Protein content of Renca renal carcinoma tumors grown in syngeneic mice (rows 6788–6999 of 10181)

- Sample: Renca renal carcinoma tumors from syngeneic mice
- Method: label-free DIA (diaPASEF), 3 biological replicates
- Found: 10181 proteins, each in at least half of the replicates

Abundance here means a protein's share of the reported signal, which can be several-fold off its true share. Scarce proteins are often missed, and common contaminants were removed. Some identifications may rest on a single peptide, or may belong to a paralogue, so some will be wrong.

| Rank | Symbol | Share (ppm) | Detected in |
| --- | --- | --- | --- |
| 6788 | S100a16 | 6.2 | 3/3 |
| 6789 | Wdr90 | 6.2 | 3/3 |
| 6790 | Josd2 | 6.2 | 3/3 |
| 6791 | Wdr73 | 6.2 | 3/3 |
| 6792 | Cldn5 | 6.2 | 3/3 |
| 6793 | Zfyve27 | 6.2 | 3/3 |
| 6794 | Coro2b | 6.2 | 3/3 |
| 6795 | Chn2 | 6.2 | 3/3 |
| 6796 | Heph | 6.2 | 3/3 |
| 6797 | Znf277 | 6.2 | 3/3 |
| 6798 | Pde4dip | 6.2 | 3/3 |
| 6799 | Smurf2 | 6.2 | 3/3 |
| 6800 | Nipa2 | 6.2 | 3/3 |
| 6801 | Tmem129 | 6.2 | 3/3 |
| 6802 | Rai1 | 6.2 | 3/3 |
| 6803 | Deptor | 6.2 | 3/3 |
| 6804 | Atl1 | 6.2 | 3/3 |
| 6805 | Cox4i2 | 6.2 | 3/3 |
| 6806 | Sephs2 | 6.2 | 3/3 |
| 6807 | Smim5 | 6.1 | 3/3 |
| 6808 | Cd300ld3 | 6.1 | 3/3 |
| 6809 | Pdf | 6.1 | 3/3 |
| 6810 | Knstrn | 6.1 | 3/3 |
| 6811 | Timp3 | 6.1 | 3/3 |
| 6812 | Alox15 | 6.1 | 3/3 |
| 6813 | Nectin1 | 6.1 | 3/3 |
| 6814 | Arhgef10 | 6.1 | 3/3 |
| 6815 | Prr11 | 6.1 | 3/3 |
| 6816 | Smox | 6.1 | 3/3 |
| 6817 | Fktn | 6.1 | 3/3 |
| 6818 | Cdc37l1 | 6.1 | 3/3 |
| 6819 | Pex2 | 6.1 | 3/3 |
| 6820 | Eln | 6.1 | 3/3 |
| 6821 | Dhx58 | 6.1 | 3/3 |
| 6822 | Baz2b | 6.1 | 3/3 |
| 6823 | Wdr54 | 6.1 | 3/3 |
| 6824 | Tor4a | 6.1 | 3/3 |
| 6825 | Ppp1r14b | 6.1 | 3/3 |
| 6826 | Ttf1 | 6.1 | 3/3 |
| 6827 | Abhd17a | 6.1 | 3/3 |
| 6828 | Mtmr1 | 6.1 | 3/3 |
| 6829 | Rere | 6.1 | 3/3 |
| 6830 | Tgfb3 | 6.1 | 3/3 |
| 6831 | Dennd1b | 6.1 | 3/3 |
| 6832 | Snx14 | 6.1 | 3/3 |
| 6833 | Ciao2a | 6.1 | 3/3 |
| 6834 | Acd | 6.1 | 3/3 |
| 6835 | Kat14 | 6.1 | 3/3 |
| 6836 | Proz | 6.1 | 3/3 |
| 6837 | Tprn | 6.1 | 3/3 |
| 6838 | Sirt4 | 6.1 | 3/3 |
| 6839 | Thsd1 | 6.1 | 3/3 |
| 6840 | Atg4c | 6.1 | 3/3 |
| 6841 | Samd4b | 6.1 | 3/3 |
| 6842 | Nat8f7/Nat8f3 | 6.1 | 3/3 |
| 6843 | Pex19 | 6.1 | 3/3 |
| 6844 | Minar1 | 6.1 | 3/3 |
| 6845 | Ncs1 | 6.1 | 3/3 |
| 6846 | Mapk1ip1l | 6.1 | 3/3 |
| 6847 | Kif22 | 6.1 | 3/3 |
| 6848 | Ksr2 | 6.1 | 3/3 |
| 6849 | Xpc | 6.1 | 3/3 |
| 6850 | Zrsr2 | 6.1 | 3/3 |
| 6851 | Sarg | 6.1 | 3/3 |
| 6852 | Ccdc59 | 6.1 | 3/3 |
| 6853 | Acyp2 | 6.1 | 3/3 |
| 6854 | Akap9 | 6 | 3/3 |
| 6855 | Csf2ra | 6 | 3/3 |
| 6856 | Angptl4 | 6 | 3/3 |
| 6857 | Q3TTL0 | 6 | 3/3 |
| 6858 | Txlng | 6 | 3/3 |
| 6859 | Cox16 | 6 | 3/3 |
| 6860 | Plpp6 | 6 | 3/3 |
| 6861 | Il18 | 6 | 3/3 |
| 6862 | Ccdc77 | 6 | 3/3 |
| 6863 | Cox11 | 6 | 3/3 |
| 6864 | Trub1 | 6 | 3/3 |
| 6865 | Vegfd | 6 | 3/3 |
| 6866 | Sash3 | 6 | 3/3 |
| 6867 | Prkrip1 | 6 | 3/3 |
| 6868 | Nsd3 | 6 | 3/3 |
| 6869 | Irf9 | 6 | 3/3 |
| 6870 | Tead3 | 6 | 3/3 |
| 6871 | Malt1 | 6 | 3/3 |
| 6872 | Pabir1 | 6 | 3/3 |
| 6873 | Nsmce2 | 6 | 3/3 |
| 6874 | Chtf8 | 6 | 3/3 |
| 6875 | Zdhhc7 | 6 | 3/3 |
| 6876 | Cmtm6 | 6 | 3/3 |
| 6877 | Slc25a37 | 6 | 3/3 |
| 6878 | Thbs2 | 6 | 3/3 |
| 6879 | Pipox | 6 | 2/3 |
| 6880 | Zdhhc4 | 6 | 3/3 |
| 6881 | Ankib1 | 6 | 3/3 |
| 6882 | Sco1 | 6 | 3/3 |
| 6883 | Cpb2 | 6 | 3/3 |
| 6884 | B4galt6 | 6 | 3/3 |
| 6885 | Acvr1 | 6 | 3/3 |
| 6886 | Poglut1 | 6 | 3/3 |
| 6887 | Fnip1 | 6 | 3/3 |
| 6888 | Cdk12 | 6 | 3/3 |
| 6889 | Rab3a | 6 | 3/3 |
| 6890 | Unc119 | 6 | 3/3 |
| 6891 | Cpn1 | 6 | 3/3 |
| 6892 | Fzd2 | 5.9 | 3/3 |
| 6893 | Trpm4 | 5.9 | 3/3 |
| 6894 | Actr6 | 5.9 | 3/3 |
| 6895 | D3Ertd751e | 5.9 | 3/3 |
| 6896 | Ly9 | 5.9 | 3/3 |
| 6897 | Daxx | 5.9 | 3/3 |
| 6898 | Rrp36 | 5.9 | 3/3 |
| 6899 | Mrpl33 | 5.9 | 3/3 |
| 6900 | Gpx8 | 5.9 | 3/3 |
| 6901 | Ganc | 5.9 | 3/3 |
| 6902 | Rspry1 | 5.9 | 3/3 |
| 6903 | Nfib | 5.9 | 3/3 |
| 6904 | Casp4 | 5.9 | 3/3 |
| 6905 | Ess2 | 5.9 | 3/3 |
| 6906 | Traf3ip1 | 5.9 | 3/3 |
| 6907 | Hook2 | 5.9 | 3/3 |
| 6908 | Rchy1 | 5.9 | 3/3 |
| 6909 | Zbtb7a | 5.9 | 3/3 |
| 6910 | Slc16a13 | 5.9 | 3/3 |
| 6911 | Phactr1 | 5.9 | 3/3 |
| 6912 | Crybg3 | 5.9 | 3/3 |
| 6913 | P18524 | 5.9 | 3/3 |
| 6914 | Cmtm4 | 5.9 | 3/3 |
| 6915 | Sirt3 | 5.9 | 3/3 |
| 6916 | Brd1 | 5.9 | 3/3 |
| 6917 | Pol | 5.9 | 3/3 |
| 6918 | Dnajc17 | 5.9 | 3/3 |
| 6919 | Brms1l | 5.9 | 3/3 |
| 6920 | Asb6 | 5.9 | 3/3 |
| 6921 | Hal | 5.9 | 3/3 |
| 6922 | Slc35a5 | 5.9 | 3/3 |
| 6923 | Was | 5.9 | 3/3 |
| 6924 | Hmgn2 | 5.9 | 3/3 |
| 6925 | Xkr6 | 5.9 | 3/3 |
| 6926 | Slc1a4 | 5.8 | 3/3 |
| 6927 | Usp12 | 5.8 | 3/3 |
| 6928 | Tmem208 | 5.8 | 3/3 |
| 6929 | Aasdhppt | 5.8 | 3/3 |
| 6930 | Jmjd1c | 5.8 | 3/3 |
| 6931 | Bend3 | 5.8 | 3/3 |
| 6932 | Rin2 | 5.8 | 3/3 |
| 6933 | Nek6 | 5.8 | 3/3 |
| 6934 | Micos10 | 5.8 | 3/3 |
| 6935 | Lims2 | 5.8 | 3/3 |
| 6936 | Fpgt | 5.8 | 3/3 |
| 6937 | Slc25a25 | 5.8 | 3/3 |
| 6938 | Fam120b | 5.8 | 3/3 |
| 6939 | Arid4a | 5.8 | 3/3 |
| 6940 | Sergef | 5.8 | 3/3 |
| 6941 | Pfkfb2 | 5.8 | 3/3 |
| 6942 | Znf668 | 5.8 | 3/3 |
| 6943 | Ext1 | 5.8 | 3/3 |
| 6944 | Apoc4 | 5.8 | 3/3 |
| 6945 | Coq2 | 5.8 | 3/3 |
| 6946 | Alg13 | 5.8 | 3/3 |
| 6947 | Ccdc137 | 5.8 | 3/3 |
| 6948 | Orc1 | 5.8 | 3/3 |
| 6949 | Mef2a | 5.8 | 3/3 |
| 6950 | Tyw5 | 5.8 | 3/3 |
| 6951 | B9d1 | 5.8 | 3/3 |
| 6952 | Sharpin | 5.8 | 3/3 |
| 6953 | Kat2a | 5.8 | 3/3 |
| 6954 | P01787 | 5.8 | 3/3 |
| 6955 | Aldh1a7 | 5.8 | 3/3 |
| 6956 | Arb2a | 5.8 | 3/3 |
| 6957 | Shkbp1 | 5.8 | 3/3 |
| 6958 | Dock3 | 5.8 | 3/3 |
| 6959 | Fbxo5 | 5.8 | 3/3 |
| 6960 | Nphp1 | 5.8 | 3/3 |
| 6961 | Cript | 5.8 | 3/3 |
| 6962 | Sh3bp5l | 5.8 | 3/3 |
| 6963 | Bmp1 | 5.8 | 3/3 |
| 6964 | Zhx1 | 5.8 | 3/3 |
| 6965 | Kbtbd11 | 5.7 | 3/3 |
| 6966 | Ubr3 | 5.7 | 3/3 |
| 6967 | Zfp91 | 5.7 | 3/3 |
| 6968 | Dnmt3a | 5.7 | 3/3 |
| 6969 | Med9 | 5.7 | 3/3 |
| 6970 | Mxra7 | 5.7 | 3/3 |
| 6971 | Znf148 | 5.7 | 3/3 |
| 6972 | Cnnm4 | 5.7 | 3/3 |
| 6973 | Hif1an | 5.7 | 3/3 |
| 6974 | Tbc1d25 | 5.7 | 3/3 |
| 6975 | Pik3cb | 5.7 | 3/3 |
| 6976 | Cyp1b1 | 5.7 | 3/3 |
| 6977 | Mknk1 | 5.7 | 3/3 |
| 6978 | Myl1 | 5.7 | 3/3 |
| 6979 | Cblb | 5.7 | 3/3 |
| 6980 | P01786 | 5.7 | 3/3 |
| 6981 | Bcam | 5.7 | 3/3 |
| 6982 | Ido1 | 5.7 | 3/3 |
| 6983 | Trit1 | 5.7 | 3/3 |
| 6984 | Mxra8 | 5.7 | 3/3 |
| 6985 | Zmym2 | 5.7 | 3/3 |
| 6986 | Igsf5 | 5.7 | 3/3 |
| 6987 | Hpse | 5.7 | 3/3 |
| 6988 | Dnajc14 | 5.7 | 3/3 |
| 6989 | Sike1 | 5.7 | 3/3 |
| 6990 | Fkbp14 | 5.7 | 3/3 |
| 6991 | Cep250 | 5.7 | 3/3 |
| 6992 | Cep41 | 5.7 | 3/3 |
| 6993 | Tank | 5.7 | 3/3 |
| 6994 | Ly96 | 5.7 | 3/3 |
| 6995 | Bmpr1a | 5.7 | 3/3 |
| 6996 | Sox13 | 5.7 | 3/3 |
| 6997 | F8 | 5.7 | 3/3 |
| 6998 | Katnb1 | 5.7 | 3/3 |
| 6999 | Trpc4ap | 5.7 | 3/3 |